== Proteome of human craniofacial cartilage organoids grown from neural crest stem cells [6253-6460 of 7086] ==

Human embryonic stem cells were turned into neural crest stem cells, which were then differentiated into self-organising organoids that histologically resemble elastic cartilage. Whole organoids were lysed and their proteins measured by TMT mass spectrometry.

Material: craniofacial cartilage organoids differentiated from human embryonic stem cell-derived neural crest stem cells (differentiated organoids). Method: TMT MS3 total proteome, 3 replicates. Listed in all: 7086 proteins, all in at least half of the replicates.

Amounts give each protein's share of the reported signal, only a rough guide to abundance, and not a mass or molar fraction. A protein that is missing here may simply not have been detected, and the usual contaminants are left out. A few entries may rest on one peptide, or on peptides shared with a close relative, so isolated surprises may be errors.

{"Rank": 6253, "Gene": "ZDHHC20", "Description": "Palmitoyltransferase ZDHHC20", "Share (ppm)": 7.8}
{"Rank": 6254, "Gene": "FBXL6", "Description": "F-box/LRR-repeat protein 6", "Share (ppm)": 7.8}
{"Rank": 6255, "Gene": "B3GNT9", "Description": "UDP-GlcNAc:betaGal beta-1,3-N-acetylglucosaminyltransferase 9", "Share (ppm)": 7.8}
{"Rank": 6256, "Gene": "CDK8", "Description": "Cyclin-dependent kinase 8", "Share (ppm)": 7.8}
{"Rank": 6257, "Gene": "FNIP1", "Description": "Folliculin-interacting protein 1", "Share (ppm)": 7.8}
{"Rank": 6258, "Gene": "GPATCH2", "Description": "G patch domain-containing protein 2", "Share (ppm)": 7.8}
{"Rank": 6259, "Gene": "RARA", "Description": "Retinoic acid receptor alpha", "Share (ppm)": 7.8}
{"Rank": 6260, "Gene": "PMEL", "Description": "Melanocyte protein PMEL", "Share (ppm)": 7.8}
{"Rank": 6261, "Gene": "SIVA1", "Description": "Apoptosis regulatory protein Siva", "Share (ppm)": 7.8}
{"Rank": 6262, "Gene": "SMYD4", "Description": "Protein-lysine N-methyltransferase SMYD4", "Share (ppm)": 7.7}
{"Rank": 6263, "Gene": "CLN3", "Description": "Battenin", "Share (ppm)": 7.7}
{"Rank": 6264, "Gene": "DEPTOR", "Description": "DEP domain-containing mTOR-interacting protein", "Share (ppm)": 7.7}
{"Rank": 6265, "Gene": "KPNA5", "Description": "Importin subunit alpha-6", "Share (ppm)": 7.7}
{"Rank": 6266, "Gene": "AMER2", "Description": "APC membrane recruitment protein 2", "Share (ppm)": 7.7}
{"Rank": 6267, "Gene": "TIAM1", "Description": "Rho guanine nucleotide exchange factor TIAM1", "Share (ppm)": 7.7}
{"Rank": 6268, "Gene": "ITPKC", "Description": "Inositol-trisphosphate 3-kinase C", "Share (ppm)": 7.6}
{"Rank": 6269, "Gene": "FOXRED2", "Description": "FAD-dependent oxidoreductase domain-containing protein 2", "Share (ppm)": 7.6}
{"Rank": 6270, "Gene": "MCC", "Description": "Colorectal mutant cancer protein", "Share (ppm)": 7.6}
{"Rank": 6271, "Gene": "LIPE", "Description": "Hormone-sensitive lipase", "Share (ppm)": 7.6}
{"Rank": 6272, "Gene": "RAPGEF4", "Description": "Rap guanine nucleotide exchange factor 4", "Share (ppm)": 7.6}
{"Rank": 6273, "Gene": "VRK3", "Description": "Serine/threonine-protein kinase VRK3", "Share (ppm)": 7.6}
{"Rank": 6274, "Gene": "GRK5", "Description": "G protein-coupled receptor kinase 5", "Share (ppm)": 7.6}
{"Rank": 6275, "Gene": "PIGW", "Description": "Glucosaminyl-phosphatidylinositol-acyltransferase PIGW", "Share (ppm)": 7.6}
{"Rank": 6276, "Gene": "C2orf76", "Description": "UPF0538 protein C2orf76", "Share (ppm)": 7.6}
{"Rank": 6277, "Gene": "FANCB", "Description": "Fanconi anemia group B protein", "Share (ppm)": 7.6}
{"Rank": 6278, "Gene": "PAAT", "Description": "ATPase PAAT", "Share (ppm)": 7.6}
{"Rank": 6279, "Gene": "MACIR", "Description": "Macrophage immunometabolism regulator", "Share (ppm)": 7.6}
{"Rank": 6280, "Gene": "POP5", "Description": "Ribonuclease P/MRP protein subunit POP5", "Share (ppm)": 7.6}
{"Rank": 6281, "Gene": "NET1", "Description": "Neuroepithelial cell-transforming gene 1 protein", "Share (ppm)": 7.6}
{"Rank": 6282, "Gene": "REL", "Description": "Proto-oncogene c-Rel", "Share (ppm)": 7.6}
{"Rank": 6283, "Gene": "BCAR3", "Description": "Breast cancer anti-estrogen resistance protein 3", "Share (ppm)": 7.6}
{"Rank": 6284, "Gene": "DGKQ", "Description": "Diacylglycerol kinase theta", "Share (ppm)": 7.6}
{"Rank": 6285, "Gene": "CENPP", "Description": "Centromere protein P", "Share (ppm)": 7.5}
{"Rank": 6286, "Gene": "MTMR3", "Description": "Phosphatidylinositol-3,5-bisphosphate 3-phosphatase MTMR3", "Share (ppm)": 7.5}
{"Rank": 6287, "Gene": "ZFYVE9", "Description": "Zinc finger FYVE domain-containing protein 9", "Share (ppm)": 7.5}
{"Rank": 6288, "Gene": "PHF20", "Description": "PHD finger protein 20", "Share (ppm)": 7.5}
{"Rank": 6289, "Gene": "PRDM15", "Description": "PR domain zinc finger protein 15", "Share (ppm)": 7.5}
{"Rank": 6290, "Gene": "TMEM147", "Description": "BOS complex subunit TMEM147", "Share (ppm)": 7.5}
{"Rank": 6291, "Gene": "PNMA2", "Description": "Paraneoplastic antigen Ma2", "Share (ppm)": 7.5}
{"Rank": 6292, "Gene": "TCTN3", "Description": "Tectonic-3", "Share (ppm)": 7.5}
{"Rank": 6293, "Gene": "RFK", "Description": "Riboflavin kinase", "Share (ppm)": 7.5}
{"Rank": 6294, "Gene": "NHSL1", "Description": "NHS-like protein 1", "Share (ppm)": 7.5}
{"Rank": 6295, "Gene": "KATNAL1", "Description": "Katanin p60 ATPase-containing subunit A-like 1", "Share (ppm)": 7.5}
{"Rank": 6296, "Gene": "NUDT14", "Description": "Uridine diphosphate glucose pyrophosphatase NUDT14", "Share (ppm)": 7.5}
{"Rank": 6297, "Gene": "PTOV1", "Description": "Prostate tumor-overexpressed gene 1 protein", "Share (ppm)": 7.5}
{"Rank": 6298, "Gene": "WDR83", "Description": "WD repeat domain-containing protein 83", "Share (ppm)": 7.4}
{"Rank": 6299, "Gene": "TEPSIN", "Description": "AP-4 complex accessory subunit Tepsin", "Share (ppm)": 7.4}
{"Rank": 6300, "Gene": "ILRUN", "Description": "Protein ILRUN", "Share (ppm)": 7.4}
{"Rank": 6301, "Gene": "RNF157", "Description": "E3 ubiquitin ligase RNF157", "Share (ppm)": 7.4}
{"Rank": 6302, "Gene": "CPNE7", "Description": "Copine-7", "Share (ppm)": 7.4}
{"Rank": 6303, "Gene": "CACNA1S", "Description": "Voltage-dependent L-type calcium channel subunit alpha-1S", "Share (ppm)": 7.4}
{"Rank": 6304, "Gene": "WDR25", "Description": "WD repeat-containing protein 25", "Share (ppm)": 7.4}
{"Rank": 6305, "Gene": "B3GNT5", "Description": "Lactosylceramide 1,3-N-acetyl-beta-D-glucosaminyltransferase", "Share (ppm)": 7.4}
{"Rank": 6306, "Gene": "PCDHA6", "Description": "Protocadherin alpha-6", "Share (ppm)": 7.4}
{"Rank": 6307, "Gene": "SAPCD2", "Description": "Suppressor APC domain-containing protein 2", "Share (ppm)": 7.4}
{"Rank": 6308, "Gene": "CCDC186", "Description": "Coiled-coil domain-containing protein 186", "Share (ppm)": 7.4}
{"Rank": 6309, "Gene": "PSCA", "Description": "Prostate stem cell antigen", "Share (ppm)": 7.3}
{"Rank": 6310, "Gene": "F8", "Description": "Coagulation factor VIII", "Share (ppm)": 7.3}
{"Rank": 6311, "Gene": "TMEM167A", "Description": "Protein kish-A", "Share (ppm)": 7.3}
{"Rank": 6312, "Gene": "PDSS2", "Description": "All trans-polyprenyl-diphosphate synthase PDSS2", "Share (ppm)": 7.3}
{"Rank": 6313, "Gene": "FRS2", "Description": "Fibroblast growth factor receptor substrate 2", "Share (ppm)": 7.3}
{"Rank": 6314, "Gene": "POLE4", "Description": "DNA polymerase epsilon subunit 4", "Share (ppm)": 7.3}
{"Rank": 6315, "Gene": "PCGF1", "Description": "Polycomb group RING finger protein 1", "Share (ppm)": 7.3}
{"Rank": 6316, "Gene": "CASP9", "Description": "Caspase-9", "Share (ppm)": 7.3}
{"Rank": 6317, "Gene": "SAMTOR", "Description": "S-adenosylmethionine sensor upstream of mTORC1", "Share (ppm)": 7.3}
{"Rank": 6318, "Gene": "ACVR2A", "Description": "Activin receptor type-2A", "Share (ppm)": 7.3}
{"Rank": 6319, "Gene": "ZNF770", "Description": "Zinc finger protein 770", "Share (ppm)": 7.3}
{"Rank": 6320, "Gene": "WSB2", "Description": "WD repeat and SOCS box-containing protein 2", "Share (ppm)": 7.3}
{"Rank": 6321, "Gene": "CRTC3", "Description": "CREB-regulated transcription coactivator 3", "Share (ppm)": 7.3}
{"Rank": 6322, "Gene": "ATF6", "Description": "Cyclic AMP-dependent transcription factor ATF-6 alpha", "Share (ppm)": 7.2}
{"Rank": 6323, "Gene": "ZFAND2B", "Description": "AN1-type zinc finger protein 2B", "Share (ppm)": 7.2}
{"Rank": 6324, "Gene": "H3C15", "Description": "Histone H3.2", "Share (ppm)": 7.2}
{"Rank": 6325, "Gene": "TCTN1", "Description": "Tectonic-1", "Share (ppm)": 7.2}
{"Rank": 6326, "Gene": "ACVR1B", "Description": "Activin receptor type-1B", "Share (ppm)": 7.2}
{"Rank": 6327, "Gene": "ZMYM1", "Description": "Zinc finger MYM-type protein 1", "Share (ppm)": 7.2}
{"Rank": 6328, "Gene": "HTD2", "Description": "Hydroxyacyl-thioester dehydratase type 2, mitochondrial", "Share (ppm)": 7.1}
{"Rank": 6329, "Gene": "SNRPF", "Description": "Small nuclear ribonucleoprotein F", "Share (ppm)": 7.1}
{"Rank": 6330, "Gene": "TREX1", "Description": "Three-prime repair exonuclease 1", "Share (ppm)": 7.1}
{"Rank": 6331, "Gene": "EAF1", "Description": "ELL-associated factor 1", "Share (ppm)": 7.1}
{"Rank": 6332, "Gene": "CARNMT1", "Description": "Carnosine N-methyltransferase", "Share (ppm)": 7.1}
{"Rank": 6333, "Gene": "DAPK2", "Description": "Death-associated protein kinase 2", "Share (ppm)": 7.1}
{"Rank": 6334, "Gene": "TRDMT1", "Description": "tRNA (cytosine(38)-C(5))-methyltransferase", "Share (ppm)": 7.1}
{"Rank": 6335, "Gene": "GTF2H5", "Description": "General transcription factor IIH subunit 5", "Share (ppm)": 7.1}
{"Rank": 6336, "Gene": "HMGCS2", "Description": "Hydroxymethylglutaryl-CoA synthase, mitochondrial", "Share (ppm)": 7.1}
{"Rank": 6337, "Gene": "ZFP36L2", "Description": "mRNA decay activator protein ZFP36L2", "Share (ppm)": 7.1}
{"Rank": 6338, "Gene": "ZNF708", "Description": "Zinc finger protein 708", "Share (ppm)": 7}
{"Rank": 6339, "Gene": "TPH1", "Description": "Tryptophan 5-hydroxylase 1", "Share (ppm)": 7}
{"Rank": 6340, "Gene": "INVS", "Description": "Inversin", "Share (ppm)": 7}
{"Rank": 6341, "Gene": "ATG4A", "Description": "Cysteine protease ATG4A", "Share (ppm)": 7}
{"Rank": 6342, "Gene": "PABIR1", "Description": "PPP2R1A-PPP2R2A-interacting phosphatase regulator 1", "Share (ppm)": 7}
{"Rank": 6343, "Gene": "HSPA12B", "Description": "Heat shock 70 kDa protein 12B", "Share (ppm)": 7}
{"Rank": 6344, "Gene": "PUS10", "Description": "tRNA pseudouridine synthase Pus10", "Share (ppm)": 7}
{"Rank": 6345, "Gene": "FST", "Description": "Follistatin", "Share (ppm)": 7}
{"Rank": 6346, "Gene": "GPN3", "Description": "GPN-loop GTPase 3", "Share (ppm)": 7}
{"Rank": 6347, "Gene": "TIMM17B", "Description": "Mitochondrial import inner membrane translocase subunit Tim17-B", "Share (ppm)": 7}
{"Rank": 6348, "Gene": "MKNK1", "Description": "MAP kinase-interacting serine/threonine-protein kinase 1", "Share (ppm)": 7}
{"Rank": 6349, "Gene": "ZDHHC4", "Description": "Palmitoyltransferase ZDHHC4", "Share (ppm)": 6.9}
{"Rank": 6350, "Gene": "TMEM135", "Description": "Transmembrane protein 135", "Share (ppm)": 6.9}
{"Rank": 6351, "Gene": "ABHD6", "Description": "Monoacylglycerol lipase ABHD6", "Share (ppm)": 6.9}
{"Rank": 6352, "Gene": "ZBTB5", "Description": "Zinc finger and BTB domain-containing protein 5", "Share (ppm)": 6.9}
{"Rank": 6353, "Gene": "FAM111A", "Description": "Serine protease FAM111A", "Share (ppm)": 6.9}
{"Rank": 6354, "Gene": "TRIM38", "Description": "E3 ubiquitin-protein ligase TRIM38", "Share (ppm)": 6.9}
{"Rank": 6355, "Gene": "COL8A2", "Description": "Collagen alpha-2(VIII) chain", "Share (ppm)": 6.9}
{"Rank": 6356, "Gene": "MLLT3", "Description": "Protein AF-9", "Share (ppm)": 6.9}
{"Rank": 6357, "Gene": "C15orf39", "Description": "Uncharacterized protein C15orf39", "Share (ppm)": 6.9}
{"Rank": 6358, "Gene": "HSF2", "Description": "Heat shock factor protein 2", "Share (ppm)": 6.9}
{"Rank": 6359, "Gene": "SMAD3", "Description": "Mothers against decapentaplegic homolog 3", "Share (ppm)": 6.8}
{"Rank": 6360, "Gene": "ALKBH6", "Description": "Probable RNA/DNA demethylase ALKBH6", "Share (ppm)": 6.8}
{"Rank": 6361, "Gene": "KLHL3", "Description": "Kelch-like protein 3", "Share (ppm)": 6.8}
{"Rank": 6362, "Gene": "CTU1", "Description": "Cytoplasmic tRNA 2-thiolation protein 1", "Share (ppm)": 6.8}
{"Rank": 6363, "Gene": "STXBP5", "Description": "Syntaxin-binding protein 5", "Share (ppm)": 6.8}
{"Rank": 6364, "Gene": "POC1A", "Description": "POC1 centriolar protein homolog A", "Share (ppm)": 6.8}
{"Rank": 6365, "Gene": "MTFMT", "Description": "Methionyl-tRNA formyltransferase, mitochondrial", "Share (ppm)": 6.8}
{"Rank": 6366, "Gene": "RELL1", "Description": "RELT-like protein 1", "Share (ppm)": 6.8}
{"Rank": 6367, "Gene": "SANBR", "Description": "SANT and BTB domain regulator of class switch recombination", "Share (ppm)": 6.7}
{"Rank": 6368, "Gene": "SCARF2", "Description": "Scavenger receptor class F member 2", "Share (ppm)": 6.7}
{"Rank": 6369, "Gene": "TAF9B", "Description": "Transcription initiation factor TFIID subunit 9B", "Share (ppm)": 6.7}
{"Rank": 6370, "Gene": "HMGCR", "Description": "3-hydroxy-3-methylglutaryl-coenzyme A reductase", "Share (ppm)": 6.7}
{"Rank": 6371, "Gene": "NCBP2AS2", "Description": "Protein NCBP2AS2", "Share (ppm)": 6.7}
{"Rank": 6372, "Gene": "ADGRV1", "Description": "Adhesion G-protein coupled receptor V1", "Share (ppm)": 6.7}
{"Rank": 6373, "Gene": "NFATC3", "Description": "Nuclear factor of activated T-cells, cytoplasmic 3", "Share (ppm)": 6.7}
{"Rank": 6374, "Gene": "SEMA7A", "Description": "Semaphorin-7A", "Share (ppm)": 6.7}
{"Rank": 6375, "Gene": "IL6ST", "Description": "Interleukin-6 receptor subunit beta", "Share (ppm)": 6.7}
{"Rank": 6376, "Gene": "TMEM132A", "Description": "Transmembrane protein 132A", "Share (ppm)": 6.7}
{"Rank": 6377, "Gene": "BRWD3", "Description": "Bromodomain and WD repeat-containing protein 3", "Share (ppm)": 6.6}
{"Rank": 6378, "Gene": "ZNF593", "Description": "Zinc finger protein 593", "Share (ppm)": 6.6}
{"Rank": 6379, "Gene": "SPOPL", "Description": "Speckle-type POZ protein-like", "Share (ppm)": 6.6}
{"Rank": 6380, "Gene": "MUTYH", "Description": "Adenine DNA glycosylase", "Share (ppm)": 6.6}
{"Rank": 6381, "Gene": "NACA2", "Description": "Nascent polypeptide-associated complex subunit alpha-2", "Share (ppm)": 6.6}
{"Rank": 6382, "Gene": "POLR2K", "Description": "DNA-directed RNA polymerases I, II, and III subunit RPABC4", "Share (ppm)": 6.6}
{"Rank": 6383, "Gene": "SLC2A10", "Description": "Solute carrier family 2, facilitated glucose transporter member 10", "Share (ppm)": 6.6}
{"Rank": 6384, "Gene": "E2F3", "Description": "Transcription factor E2F3", "Share (ppm)": 6.6}
{"Rank": 6385, "Gene": "TSPAN31", "Description": "Tetraspanin-31", "Share (ppm)": 6.6}
{"Rank": 6386, "Gene": "ADCY9", "Description": "Adenylate cyclase type 9", "Share (ppm)": 6.6}
{"Rank": 6387, "Gene": "MYL4", "Description": "Myosin light chain 4", "Share (ppm)": 6.5}
{"Rank": 6388, "Gene": "HYI", "Description": "Putative hydroxypyruvate isomerase", "Share (ppm)": 6.5}
{"Rank": 6389, "Gene": "KHK", "Description": "Ketohexokinase", "Share (ppm)": 6.5}
{"Rank": 6390, "Gene": "MARK4", "Description": "MAP/microtubule affinity-regulating kinase 4", "Share (ppm)": 6.5}
{"Rank": 6391, "Gene": "C6orf120", "Description": "UPF0669 protein C6orf120", "Share (ppm)": 6.5}
{"Rank": 6392, "Gene": "DCUN1D3", "Description": "DCN1-like protein 3", "Share (ppm)": 6.5}
{"Rank": 6393, "Gene": "LMNTD1", "Description": "Lamin tail domain-containing protein 1", "Share (ppm)": 6.5}
{"Rank": 6394, "Gene": "TMEM14C", "Description": "Transmembrane protein 14C", "Share (ppm)": 6.5}
{"Rank": 6395, "Gene": "ZC3H12C", "Description": "Probable ribonuclease ZC3H12C", "Share (ppm)": 6.5}
{"Rank": 6396, "Gene": "SLC6A1", "Description": "Sodium- and chloride-dependent GABA transporter 1", "Share (ppm)": 6.5}
{"Rank": 6397, "Gene": "RNF170", "Description": "E3 ubiquitin-protein ligase RNF170", "Share (ppm)": 6.5}
{"Rank": 6398, "Gene": "RAD51D", "Description": "DNA repair protein RAD51 homolog 4", "Share (ppm)": 6.5}
{"Rank": 6399, "Gene": "LARP1B", "Description": "La-related protein 1B", "Share (ppm)": 6.5}
{"Rank": 6400, "Gene": "EFNA3", "Description": "Ephrin-A3", "Share (ppm)": 6.4}
{"Rank": 6401, "Gene": "GTF2IRD1", "Description": "General transcription factor II-I repeat domain-containing protein 1", "Share (ppm)": 6.4}
{"Rank": 6402, "Gene": "RIN3", "Description": "Ras and Rab interactor 3", "Share (ppm)": 6.4}
{"Rank": 6403, "Gene": "NHSL3", "Description": "NHS-like protein 3", "Share (ppm)": 6.4}
{"Rank": 6404, "Gene": "OGFOD2", "Description": "2-oxoglutarate and iron-dependent oxygenase domain-containing protein 2", "Share (ppm)": 6.4}
{"Rank": 6405, "Gene": "CD55", "Description": "Complement decay-accelerating factor", "Share (ppm)": 6.3}
{"Rank": 6406, "Gene": "TXNRD3", "Description": "Thioredoxin reductase 3", "Share (ppm)": 6.3}
{"Rank": 6407, "Gene": "CBX6", "Description": "Chromobox protein homolog 6", "Share (ppm)": 6.3}
{"Rank": 6408, "Gene": "CHRD", "Description": "Chordin", "Share (ppm)": 6.3}
{"Rank": 6409, "Gene": "IGSF1", "Description": "Immunoglobulin superfamily member 1", "Share (ppm)": 6.3}
{"Rank": 6410, "Gene": "KANSL3", "Description": "KAT8 regulatory NSL complex subunit 3", "Share (ppm)": 6.3}
{"Rank": 6411, "Gene": "POC5", "Description": "Centrosomal protein POC5", "Share (ppm)": 6.3}
{"Rank": 6412, "Gene": "SKI", "Description": "Ski oncogene", "Share (ppm)": 6.3}
{"Rank": 6413, "Gene": "DXO", "Description": "Decapping and exoribonuclease protein", "Share (ppm)": 6.3}
{"Rank": 6414, "Gene": "MFSD5", "Description": "Molybdate-anion transporter", "Share (ppm)": 6.3}
{"Rank": 6415, "Gene": "SAYSD1", "Description": "SAYSvFN domain-containing protein 1", "Share (ppm)": 6.3}
{"Rank": 6416, "Gene": "THAP4", "Description": "Peroxynitrite isomerase THAP4", "Share (ppm)": 6.3}
{"Rank": 6417, "Gene": "FEZ1", "Description": "Fasciculation and elongation protein zeta-1", "Share (ppm)": 6.3}
{"Rank": 6418, "Gene": "ATP13A3", "Description": "Polyamine-transporting ATPase 13A3", "Share (ppm)": 6.2}
{"Rank": 6419, "Gene": "TMEM39B", "Description": "Transmembrane protein 39B", "Share (ppm)": 6.2}
{"Rank": 6420, "Gene": "GTF3A", "Description": "Transcription factor IIIA", "Share (ppm)": 6.2}
{"Rank": 6421, "Gene": "SECISBP2", "Description": "Selenocysteine insertion sequence-binding protein 2", "Share (ppm)": 6.2}
{"Rank": 6422, "Gene": "SPRY1", "Description": "Protein sprouty homolog 1", "Share (ppm)": 6.2}
{"Rank": 6423, "Gene": "KMT2B", "Description": "Histone-lysine N-methyltransferase 2B", "Share (ppm)": 6.2}
{"Rank": 6424, "Gene": "SOX21", "Description": "Transcription factor SOX-21", "Share (ppm)": 6.2}
{"Rank": 6425, "Gene": "ENTR1", "Description": "Endosome-associated-trafficking regulator 1", "Share (ppm)": 6.2}
{"Rank": 6426, "Gene": "IRX5", "Description": "Iroquois-class homeodomain protein IRX-5", "Share (ppm)": 6.2}
{"Rank": 6427, "Gene": "ENKD1", "Description": "Enkurin domain-containing protein 1", "Share (ppm)": 6.2}
{"Rank": 6428, "Gene": "HAPLN4", "Description": "Hyaluronan and proteoglycan link protein 4", "Share (ppm)": 6.2}
{"Rank": 6429, "Gene": "CHST6", "Description": "Carbohydrate sulfotransferase 6", "Share (ppm)": 6.2}
{"Rank": 6430, "Gene": "DNAJC24", "Description": "DnaJ homolog subfamily C member 24", "Share (ppm)": 6.1}
{"Rank": 6431, "Gene": "SS18L2", "Description": "SS18-like protein 2", "Share (ppm)": 6.1}
{"Rank": 6432, "Gene": "TFDP1", "Description": "Transcription factor Dp-1", "Share (ppm)": 6.1}
{"Rank": 6433, "Gene": "PEX13", "Description": "Peroxisomal membrane protein PEX13", "Share (ppm)": 6.1}
{"Rank": 6434, "Gene": "KLHDC3", "Description": "Kelch domain-containing protein 3", "Share (ppm)": 6.1}
{"Rank": 6435, "Gene": "THAP9", "Description": "DNA transposase THAP9", "Share (ppm)": 6.1}
{"Rank": 6436, "Gene": "GLMP", "Description": "Glycosylated lysosomal membrane protein", "Share (ppm)": 6.1}
{"Rank": 6437, "Gene": "CENPL", "Description": "Centromere protein L", "Share (ppm)": 6.1}
{"Rank": 6438, "Gene": "ZBTB7A", "Description": "Zinc finger and BTB domain-containing protein 7A", "Share (ppm)": 6.1}
{"Rank": 6439, "Gene": "RTKN2", "Description": "Rhotekin-2", "Share (ppm)": 6}
{"Rank": 6440, "Gene": "CKAP2L", "Description": "Cytoskeleton-associated protein 2-like", "Share (ppm)": 6}
{"Rank": 6441, "Gene": "APH1B", "Description": "Gamma-secretase subunit APH-1B", "Share (ppm)": 6}
{"Rank": 6442, "Gene": "PUS7L", "Description": "Pseudouridylate synthase PUS7L", "Share (ppm)": 6}
{"Rank": 6443, "Gene": "CMC2", "Description": "COX assembly mitochondrial protein 2 homolog", "Share (ppm)": 6}
{"Rank": 6444, "Gene": "RFWD3", "Description": "E3 ubiquitin-protein ligase RFWD3", "Share (ppm)": 6}
{"Rank": 6445, "Gene": "PEX10", "Description": "Peroxisome biogenesis factor 10", "Share (ppm)": 6}
{"Rank": 6446, "Gene": "PIEZO1", "Description": "Piezo-type mechanosensitive ion channel component 1", "Share (ppm)": 6}
{"Rank": 6447, "Gene": "ABCA8", "Description": "ABC-type organic anion transporter ABCA8", "Share (ppm)": 6}
{"Rank": 6448, "Gene": "ZNF324", "Description": "Zinc finger protein 324A", "Share (ppm)": 6}
{"Rank": 6449, "Gene": "PGBD2", "Description": "PiggyBac transposable element-derived protein 2", "Share (ppm)": 5.9}
{"Rank": 6450, "Gene": "CEP104", "Description": "Centrosomal protein of 104 kDa", "Share (ppm)": 5.9}
{"Rank": 6451, "Gene": "APPBP2", "Description": "Amyloid protein-binding protein 2", "Share (ppm)": 5.9}
{"Rank": 6452, "Gene": "FAM204A", "Description": "Protein FAM204A", "Share (ppm)": 5.9}
{"Rank": 6453, "Gene": "LIN54", "Description": "Protein lin-54 homolog", "Share (ppm)": 5.9}
{"Rank": 6454, "Gene": "EFNB2", "Description": "Ephrin-B2", "Share (ppm)": 5.9}
{"Rank": 6455, "Gene": "LRRTM4", "Description": "Leucine-rich repeat transmembrane neuronal protein 4", "Share (ppm)": 5.9}
{"Rank": 6456, "Gene": "LMTK3", "Description": "Serine/threonine-protein kinase LMTK3", "Share (ppm)": 5.9}
{"Rank": 6457, "Gene": "ZNF654", "Description": "Zinc finger protein 654", "Share (ppm)": 5.9}
{"Rank": 6458, "Gene": "KLHL8", "Description": "Kelch-like protein 8", "Share (ppm)": 5.9}
{"Rank": 6459, "Gene": "RNF115", "Description": "E3 ubiquitin-protein ligase RNF115", "Share (ppm)": 5.8}
{"Rank": 6460, "Gene": "GLRX2", "Description": "Glutaredoxin-2, mitochondrial", "Share (ppm)": 5.8}